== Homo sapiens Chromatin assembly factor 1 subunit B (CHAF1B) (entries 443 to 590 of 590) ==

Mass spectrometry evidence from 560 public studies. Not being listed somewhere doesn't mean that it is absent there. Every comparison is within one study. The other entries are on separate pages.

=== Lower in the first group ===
- LNCaP prostate cancer cells vs benign RWPE-1 cells, both in MEM [human LNCaP prostate cancer cells vs human RWPE-1 benign prostate epithelial cells]: 2x (n=3)
- 10 nM R1881 vs ethanol vehicle [human LNCaP cells grown in charcoal-stripped serum medium]: 4.2x (n=3)
- compound T (48 h) vs DMSO [human LNCaP cells]: 2.2x (n=3)
- day 15 of differentiation vs day 0, wild type [human LUHMES cells differentiated towards neurons in culture]: 3.5x (n=3)
- TGF-β1 (10 days) vs untreated [human MCF10A cells]: 1.5x (n=2)
- STARD7 shRNA knockdown vs control shRNA [human MCF7 breast cancer cells]: 2x (n=3)
- palbociclib (7 days) vs DMSO, in serum-containing medium [human MDA-MB-231 breast cancer cells]: 2.1x (n=2)
- palbociclib (7 days) vs DMSO, serum-free medium for the last 24 h [human MDA-MB-231 breast cancer cells]: 1.9x (n=3)
- doxycycline-induced CTTN knockdown vs uninduced [Mel-167 circulating melanoma tumor cell line with doxycycline-inducible CTTN shRNA]: 2.2x (n=3)
- doxycycline-induced EWSR1-FLI1 knockdown vs untreated [human MHH-ES-1 Ewing sarcoma cells with doxycycline-inducible EWSR1-FLI1 shRNA]: 4.5x (n=3)
- palbociclib (24 h) vs DMSO [human MM.1S multiple myeloma cells]: 1.9x (n=2)
- YKL-06-102 (24 h) vs DMSO [human MM.1S multiple myeloma cells]: 1.6x (n=2)
- PMA (96 h) vs untreated [human MO3.13 oligodendroglial cell line]: 1.6x (n=3)
- 100 nM crenolanib vs DMSO control [human MOLM-14 acute myeloid leukemia cells]: 1.5x (n=3)
- crenolanib plus HPI-1 combination vs DMSO control [human MOLM-14 acute myeloid leukemia cells]: 1.9x (n=3)
- ALKAL2 with lorlatinib vs ALKAL2 alone, 24 h [human NB1 neuroblastoma cells]: 1.6x (n=2)
- IFN-γ (48 h) vs no IFN-γ, both with PTP4A1 siRNA [human NCI-H1944 lung adenocarcinoma cells]: 1.8x (n=3)
- doxycycline-induced CDS2 knockout vs DMSO vehicle [human OMM2.5 uveal melanoma cells expressing Cas9 with a doxycycline-inducible CDS2 sgRNA]: 2.7x (n=3)
- RMC-7977 (24 h) vs DMSO [human PANC-1 pancreatic cancer cells]: 1.8x (n=3)
- RMC-7977 (168 h) vs DMSO [human PANC-1 pancreatic cancer cells]: 2x (n=3)
- sotorasib (5 days) vs DMSO [human pancreatic ductal adenocarcinoma cells]: 1.6x (n=3)
- day 59 duct-like organoids vs day 13 pancreatic progenitors [pancreatic cells differentiated in vitro from human embryonic stem cell line HUES8]: 1.4x (n=3)
- 5 uM brequinar (7 days) vs DMSO [human PaTu-8902 pancreatic cancer cells]: 1.4x (n=3)
- compound T (48 h) vs DMSO [human PC3 cells]: 2.6x (n=3)
- β-boswellic acid (50 µM, 48 h) vs untreated [human PC-3 prostate cancer cells]: 5.7x (n=3)
- doxycycline-induced EWSR1-FLI1 knockdown vs untreated [human RD-ES Ewing sarcoma cells with doxycycline-inducible EWSR1-FLI1 shRNA]: 1.7x (n=3)
- day 3 vs day 0 of neuronal induction, 2D culture [human ReNcell neural stem cells differentiated into neurons]: 3.9x (n=2)
- day 8 vs day 0 of neuronal induction, 2D culture [human ReNcell neural stem cells differentiated into neurons]: 4.3x (n=2)
- day 18 vs day 0 of neuronal induction, 2D culture [human ReNcell neural stem cells differentiated into neurons]: 3.5x (n=2)
- day 3 vs day 0 of neuronal induction, 3D culture [human ReNcell neural stem cells differentiated into neurons]: 2.2x (n=2); this study has 2 more such comparisons
- differentiated vs undifferentiated, wild type [human SH-SY5Y neuroblastoma cells]: 1.5x (n=3)
- heterozygous USP7 knockout vs wild type, differentiated [human SH-SY5Y neuroblastoma cells]: 1.6x (n=3)
- FT671 vs DMSO, undifferentiated [human SH-SY5Y neuroblastoma cells]: 2.5x (n=3)
- retinoic acid then retinoic acid plus TPA in 10% FBS for 6 days vs undifferentiated [human SH-SY5Y neuroblastoma cells]: 2.9x (n=3)
- retinoic acid then retinoic acid plus TPA in 3% FBS for 6 days vs undifferentiated [human SH-SY5Y neuroblastoma cells]: 1.7x (n=3)
- differentiation for 10 days vs undifferentiated, wild type [human SH-SY5Y neuroblastoma cells]: 8.8x (n=3)
- 10-fold excess cysteine vs complete medium (24 h) [human SKBR3 cells]: 1.7x (n=3)
- doxycycline-induced EWSR1-FLI1 knockdown vs untreated [human SK-ES-1 Ewing sarcoma cells with doxycycline-inducible EWSR1-FLI1 shRNA]: 2x (n=3)
- hypoxia vs normoxia, both at pH 6.4 [human SW1222 colorectal cancer cells]: 2.2x (n=3)
- acidic pH 6.4 vs pH 7.4, both in hypoxia [human SW1222 colorectal cancer cells]: 2x (n=3)
- day 60 vs day 40 [intact dorsal forebrain-enriched telencephalic organoids grown from human H9 embryonic stem cells]: 1.6x (n=3)
- day 90 vs day 60 [intact dorsal forebrain-enriched telencephalic organoids grown from human H9 embryonic stem cells]: 1.3x (n=3)
- PMA-differentiated M0 macrophages vs undifferentiated THP-1 monocytes [PMA-differentiated human THP-1 macrophages vs human THP-1 cells]: 2.8x (n=3)
- Nutlin-3a (24 h) vs DMSO, in parental cells [human U2OS osteosarcoma cells]: 2.7x (n=10)
- Nutlin-3a (24 h) vs DMSO, in RFX7 knock-out cells [human U2OS osteosarcoma cells]: 2.8x (n=10)
- TBXT-inhibiting DARPin D4 vs control DARPin E3_5, both with non-targeting sgRNA [human UM-Chor1 chordoma cells expressing Cas9]: 2.7x (n=3)
- TBXT-inhibiting DARPin D4 vs control DARPin E3_5, both with IGFBP3 knockout [human UM-Chor1 chordoma cells expressing Cas9]: 2.1x (n=3)
- 100 mM ethanol for 48 h vs untreated [human VL-17A cells (HepG2 derivative overexpressing alcohol dehydrogenase and CYP2E1)]: 1.8x (n=5)
- etoposide-resistant WERI-ETOR vs parental WERI-RB1 [human WERI-RB1 retinoblastoma cells]: 1.9x (n=5)
- aging vs control [human WI-38 fibroblast cells]: 8.3x

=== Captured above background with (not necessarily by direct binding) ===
- BirA*-TLK2 pull-down vs BirA* alone [streptavidin pull-downs of biotinylated proteins from human AD-293 cells transiently expressing BirA* fusions, grown with biotin]: 3.7x (n=9)
- EdU-biotin nascent DNA pull-down vs no biotin-azide control [nascent DNA iPOND pull-downs from human HCT116 cells]: quantified only in untreated (n=3)
- APEX2-CFTR WT pull-down vs non-transfected cells [streptavidin pull-downs of biotinylated proteins from human HEK293 cells]: quantified only in APEX2-CFTR WT (n=3)
- BirA*Flag-tLT330 pull-down vs BirA*Flag alone [streptavidin pull-downs from human HEK293 cells]: 2.7x (n=3)
- TwinStrep-AMPK alpha1 pull-down vs vector control pull-down [Strep affinity pull-downs from human HEK293T cells]: 3.9x (n=3)
- N-terminal BirA-PAX3-FOXO1 proximity labelling vs BirA alone [streptavidin pull-downs of biotinylated proteins from human HEK293T cells]: 2.6x (n=4)
- MAFG miniTurbo pull-down (DMSO) vs NLS-miniTurbo control [streptavidin pull-downs of biotinylated proteins from human HEK293T cells expressing miniTurbo fusions]: quantified only in MAFG DMSO (n=2)
- poly(I:C) vs poly(C) [nucleic acid affinity pull-downs from lysates of human THP-1 cells]: quantified only in poly(I:C) (n=4)
- SUMO2/3 pull-down vs IgG control pull-down, vehicle-treated [RIME chromatin pull-downs from human VCaP cells]: 13x (n=3)

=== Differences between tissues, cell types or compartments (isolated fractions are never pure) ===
- nucleus vs cytoplasm in mock-infected cells [Homo sapiens cultured cells]: 11x higher (n=4)
- fibroblasts vs iPSCs [Homo sapiens]: 2.8x lower (n=3)
- foreskin fibroblasts vs H9 embryonic stem cells [Homo sapiens]: 1.6x lower (n=3)
- foreskin fibroblasts vs HS980 embryonic stem cells [Homo sapiens]: 2x lower (n=3)
- nuclear vs cytoplasmic fraction, mock-infected [Homo sapiens foreskin fibroblasts]: 26x higher (n=3)
- immortalized HCMEC/D3 cells vs primary HBMVEC [Homo sapiens]: 2.9x higher (n=3)
- nuclear fraction vs cytoplasmic fraction [Homo sapiens HEK293F cells]: 5.2x higher (n=4)
- microsomes vs cell lysate [human HEK293T cells expressing cleavable epitope-tagged SEC61b]: 1.3x lower (n=3)
- HepG2 cells vs PH5CH hepatocytes [Homo sapiens]: 2.2x lower (n=3)
- HT-29 cells vs iPSCs [Homo sapiens]: 1.7x lower (n=3)
- HUVECs vs iPSCs [Homo sapiens]: 24x lower (n=3)
- MCF-7 vs HEK293 cells [Homo sapiens]: 6.3x lower (n=3)
- nucleus vs whole cell input [human neural stem cells]: 4.8x higher (n=4)
- nucleus vs cytosol [human neural stem cells]: 6.7x higher (n=4)
- hSYN1::dTomato+ neurons vs SOX2::EGFP+ progenitors at day 40 [Homo sapiens]: 3.8x lower (n=3)
- hSYN1::dTomato+ neurons vs SOX2::EGFP+ progenitors at day 60 [Homo sapiens]: 3.2x lower (n=3)
- hSYN1::dTomato+ neurons vs SOX2::EGFP+ progenitors at day 90 [Homo sapiens]: 2.4x lower (n=3)
- hSYN1::dTomato+ neurons vs SOX2::EGFP+ progenitors at day 120 [Homo sapiens]: 2.5x lower (n=3)
- ductal organoids vs exocrine tissue [Homo sapiens]: quantified only in Ductal organoids (n=2)

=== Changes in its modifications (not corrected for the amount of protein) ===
- K494 acetylation (Q13112): MS-275 (3 µM, 24 h) vs untreated [human HAP1 cells]: 1.4x higher (n=3)
- S409 phosphorylation (Q13112): 2 µM rosiglitazone vs solvent control [differentiated human SGBS adipocytes at day 12]: quantified only in rosiglitazone (n=4)
- S409 phosphorylation (Q13112): differentiated adipocytes (solvent) vs preadipocytes [differentiated human SGBS adipocytes at day 12 vs human SGBS preadipocytes]: quantified only in preadipocytes (n=4)
- S410 phosphorylation (Q13112): orthochromatic stage vs polychromatophilic stage [FACS-sorted erythroid cells from in vitro differentiation of human CD34+ hematopoietic stem and progenitor cells]: 2.6x lower (n=4)
- S410 phosphorylation (Q13112): MRTX1257 (24 h) vs DMSO [human NCI-H358 lung cancer cells]: 1.7x lower (n=4)
- S410 phosphorylation (Q13112): overnight delay vs direct processing, both snap-frozen [mononuclear cells from acute myeloid leukemia patient blood, snap-frozen]: 2.9x lower (n=2)
- S410 phosphorylation (Q13112): MRTX1257 (24 h) vs DMSO [human MIA PaCa-2 pancreatic cancer cells]: 1.5x lower (n=4)
- S410 phosphorylation (Q13112): cisplatin for 24 h vs untreated, V5-CT45 cells [human OVCAR5 ovarian cancer cells]: 1.9x lower (n=4)
- S410 phosphorylation (Q13112): DYRK1B-SFB overexpression (doxycycline, 36 h) vs DYRK1B control line [human RPE1 epithelial cells]: 2.3x lower (n=2)
- S410 phosphorylation (Q13112): DYRK1A(WT)-SFB overexpression vs parental [human RPE-1 retinal pigment epithelial cells]: 2.6x lower (n=4)
- S410 phosphorylation (Q13112): kinase-dead DYRK1A(K188R)-SFB vs wild-type DYRK1A-SFB overexpression [human RPE-1 retinal pigment epithelial cells]: 2.2x higher (n=4)
- S410 phosphorylation (Q13112): LB-100 (4 µM, 12 h) vs untreated [human SW-480 colorectal adenocarcinoma cells]: 1.5x lower (n=4)
- S428 phosphorylation (Q13112): copanlisib (24 h) vs vehicle control (24 h) [human pancreatic ductal adenocarcinoma cells]: 3x lower (n=3)
- S428 phosphorylation (Q13112): copanlisib plus subasumstat (24 h) vs vehicle control (24 h) [human pancreatic ductal adenocarcinoma cells]: 2.6x lower (n=3)
- S428 phosphorylation (Q13112): DYRK1A(WT)-SFB overexpression vs parental [human RPE-1 retinal pigment epithelial cells]: 3.6x lower (n=4)
- S428 phosphorylation (Q13112): kinase-dead DYRK1A(K188R)-SFB vs wild-type DYRK1A-SFB overexpression [human RPE-1 retinal pigment epithelial cells]: 3.4x higher (n=4)
- S428 and/or T433 phosphorylation (Q13112): USP7 inhibitor (4 h) vs untreated [human retinal pigment epithelial cells]: 1.4x lower (n=2)
- S428 and/or T433 phosphorylation (Q13112): okadaic acid vs untreated [human retinal pigment epithelial cells]: 1.3x lower (n=3)
- S429 phosphorylation (Q13112): orthochromatic stage vs polychromatophilic stage [FACS-sorted erythroid cells from in vitro differentiation of human CD34+ hematopoietic stem and progenitor cells]: 2.6x lower (n=4)
- S429 phosphorylation (Q13112): MRTX1257 (24 h) vs DMSO [human NCI-H358 lung cancer cells]: 1.4x lower (n=4)
- S429 phosphorylation (Q13112): activation for 18 h vs unstimulated [human Jurkat T cells]: 1.6x lower (n=3)
- S429 phosphorylation (Q13112): MRTX1257 (24 h) vs DMSO [human MIA PaCa-2 pancreatic cancer cells]: 1.7x lower (n=4)
- S429 phosphorylation (Q13112): copanlisib (24 h) vs vehicle control (24 h) [human pancreatic ductal adenocarcinoma cells]: 1.9x lower (n=3)
- S429 phosphorylation (Q13112): copanlisib plus subasumstat (24 h) vs vehicle control (24 h) [human pancreatic ductal adenocarcinoma cells]: 1.7x lower (n=3)
- S429 phosphorylation (Q13112): DYRK1B-SFB overexpression (doxycycline, 36 h) vs DYRK1B control line [human RPE1 epithelial cells]: 1.9x lower (n=2)
- S429 phosphorylation (Q13112): DYRK1A(WT)-SFB overexpression vs parental [human RPE-1 retinal pigment epithelial cells]: 3.8x lower (n=4)
- S429 phosphorylation (Q13112): kinase-dead DYRK1A(K188R)-SFB vs wild-type DYRK1A-SFB overexpression [human RPE-1 retinal pigment epithelial cells]: 3.3x higher (n=4)
- S429 phosphorylation (Q13112): 2 µM rosiglitazone vs solvent control [differentiated human SGBS adipocytes at day 12]: quantified only in solvent (n=4)
- S429 phosphorylation (Q13112): MRTX1257 (72 h) vs DMSO [human SW837 colorectal cancer cells]: 1.3x lower (n=4)
- S429 phosphorylation (Q13112): ETC-159 (56 h) vs vehicle [orthotopic xenograft tumours of human HPAF-II pancreatic cancer cells in NSG mice]: 4.7x lower (n=5)
- S458 phosphorylation (Q13112): 30 min anti-IgM stimulation vs unstimulated, both with DMSO solvent [human BL-2 Burkitt lymphoma cells]: 1.5x higher (n=2)
- S458 phosphorylation (Q13112): 10% serum (10 min) vs untreated [human cardiac myocytes (HCM) in culture]: 4.4x higher (n=4)
- S458 phosphorylation (Q13112): MRTX1257 (24 h) vs DMSO [human NCI-H358 lung cancer cells]: 1.5x lower (n=4)
- S458 phosphorylation (Q13112): glucagon vs vehicle [human hepatocellular carcinoma cells, phosphopeptide-enriched]: 1.8x lower (n=4)
- S458 phosphorylation (Q13112): MRTX1257 (24 h) vs DMSO [human MIA PaCa-2 pancreatic cancer cells]: 1.7x lower (n=4)
- S458 phosphorylation (Q13112): copanlisib plus subasumstat (24 h) vs vehicle control (24 h) [human pancreatic ductal adenocarcinoma cells]: 1.6x lower (n=3)
- S458 phosphorylation (Q13112): 4 days vs 0 min of differentiation [human pluripotent stem cells differentiating into cerebral organoids]: 1.4x lower (n=4)
- S458 phosphorylation (Q13112): 8 days vs 0 min of differentiation [human pluripotent stem cells differentiating into cerebral organoids]: 1.6x lower (n=4)
- S458 phosphorylation (Q13112): 10 µM ALGERNON (72 h) vs untreated [human U251 glioblastoma cells]: 1.9x higher (n=4)
- S538 phosphorylation (Q13112): MRTX1257 (72 h) vs DMSO [human NCI-H358 lung cancer cells]: 1.6x lower (n=4)
- S538 phosphorylation (Q13112): cardiac progenitor cell EVs (30 min) vs PBS [human HMEC-1 microvascular endothelial cells]: 1.7x higher (n=3)
- S538 phosphorylation (Q13112): cisplatin for 24 h vs untreated, V5-CT45 cells [human OVCAR5 ovarian cancer cells]: 1.5x lower (n=4)
- S538 phosphorylation (Q13112): DYRK1B-SFB overexpression (doxycycline, 36 h) vs DYRK1B control line [human RPE1 epithelial cells]: 5.5x lower (n=2)
- S538 phosphorylation (Q13112): LB-100 (4 µM, 12 h) vs untreated [human SW-480 colorectal adenocarcinoma cells]: 1.8x lower (n=4)
- T419 phosphorylation (Q13112): 30 min anti-IgM stimulation vs unstimulated, both with DMSO solvent [human BL-2 Burkitt lymphoma cells]: 2.7x lower (n=2)
- T419 phosphorylation (Q13112): 10% serum (10 min) vs untreated [human HaCaT cells]: 57x lower (n=4)
- T419 phosphorylation (Q13112): okadaic acid vs untreated [human retinal pigment epithelial cells]: 1.4x higher (n=3)
- T419 phosphorylation (Q13112): 10 µM ALGERNON (72 h) vs untreated [human U251 glioblastoma cells]: 1.9x higher (n=4)
- T432 phosphorylation (Q13112): DYRK1B-SFB overexpression (doxycycline, 36 h) vs DYRK1B control line [human RPE1 epithelial cells]: 1.6x lower (n=2)
- T432 phosphorylation (Q13112): DYRK1A(WT)-SFB overexpression vs parental [human RPE-1 retinal pigment epithelial cells]: 3.6x lower (n=4)
- T432 phosphorylation (Q13112): kinase-dead DYRK1A(K188R)-SFB vs wild-type DYRK1A-SFB overexpression [human RPE-1 retinal pigment epithelial cells]: 3.6x higher (n=4)
- T433 phosphorylation (Q13112): 10% serum (10 min) vs untreated [human BT-474 cells]: 28x lower (n=4)
- T433 phosphorylation (Q13112): 10% serum (10 min) vs untreated [human DLD-1 cells]: 1.9x lower (n=4)
- T433 phosphorylation (Q13112): orthochromatic stage vs polychromatophilic stage [FACS-sorted erythroid cells from in vitro differentiation of human CD34+ hematopoietic stem and progenitor cells]: 2.8x lower (n=4)
- T433 phosphorylation (Q13112): MRTX1257 (24 h) vs DMSO [human NCI-H358 lung cancer cells]: 1.7x lower (n=4)
- T433 phosphorylation (Q13112): monkeypox virus infection (24 h) vs mock [human foreskin fibroblast HFF-1 cells]: 1.8x lower (n=5)
- T433 phosphorylation (Q13112): activation for 18 h vs unstimulated [human Jurkat T cells]: 1.6x lower (n=3)
- T433 phosphorylation (Q13112): cisplatin for 24 h vs untreated, V5-CT45 cells [human OVCAR5 ovarian cancer cells]: 2.5x higher (n=4)
- T433 phosphorylation (Q13112): copanlisib plus subasumstat (24 h) vs vehicle control (24 h) [human pancreatic ductal adenocarcinoma cells]: 1.8x lower (n=3)
- T433 phosphorylation (Q13112): DYRK1B-SFB overexpression (doxycycline, 36 h) vs DYRK1B control line [human RPE1 epithelial cells]: 1.4x lower (n=2)
- T433 phosphorylation (Q13112): LB-100 (4 µM, 12 h) vs untreated [human SW-480 colorectal adenocarcinoma cells]: 1.7x lower (n=4)
- T433 phosphorylation (Q13112): 10 µM ALGERNON (72 h) vs untreated [human U251 glioblastoma cells]: 1.6x higher (n=4)
- T485 phosphorylation (Q13112): 30 min anti-IgM stimulation vs unstimulated, both with DMSO solvent [human BL-2 Burkitt lymphoma cells]: 1.9x lower (n=2)
- T485 phosphorylation (Q13112): 10% serum (10 min) vs untreated [human DLD-1 cells]: 1.9x higher (n=4)
- T485 phosphorylation (Q13112): 10% serum (10 min) vs untreated [human MIA PaCa-2 cells]: 21x higher (n=4)
- T485 phosphorylation (Q13112): vvDD-IL2 vaccinia virus infection vs mock [human PANC-1 pancreatic carcinoma cells]: 1.6x lower (n=4)
- T503 phosphorylation (Q13112): 30 min anti-IgM stimulation vs unstimulated, both with DMSO solvent [human BL-2 Burkitt lymphoma cells]: 2.3x lower (n=2)
- T503 phosphorylation (Q13112): MRTX1257 (24 h) vs DMSO [human NCI-H358 lung cancer cells]: 2.2x lower (n=4)
- T503 phosphorylation (Q13112): MRTX1257 (24 h) vs DMSO [human MIA PaCa-2 pancreatic cancer cells]: 3x lower (n=4)
- T503 phosphorylation (Q13112): vvDD-IL2 vaccinia virus infection vs mock [human PANC-1 pancreatic carcinoma cells]: 2.1x lower (n=4)